## ettA Energy-dependent translational throttle protein EttA in Pseudomonas aeruginosa [Q9HVJ1]

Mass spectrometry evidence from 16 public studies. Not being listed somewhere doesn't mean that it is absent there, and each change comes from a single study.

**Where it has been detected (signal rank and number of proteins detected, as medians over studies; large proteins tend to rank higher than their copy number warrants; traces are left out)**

- cultured cells (Pseudomonas aeruginosa with Pseudomonas phage WCHPA-P1): #120 of 3400 (1 study)
- cultured cells (Pseudomonas aeruginosa with Pseudomonas phage phiKZ): #170 of 3000 (2 studies, 110 to 230)
- cultured cells: #200 of 2800 (13 studies, middle half 130 to 230)
- intracellular in epithelial cells (Pseudomonas aeruginosa with Homo sapiens): #480 of 4200 (1 study)

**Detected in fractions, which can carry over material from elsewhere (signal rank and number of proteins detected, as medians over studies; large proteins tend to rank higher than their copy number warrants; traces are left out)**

- cultured cells, extracellular vesicles: #300 of 1200 (1 study)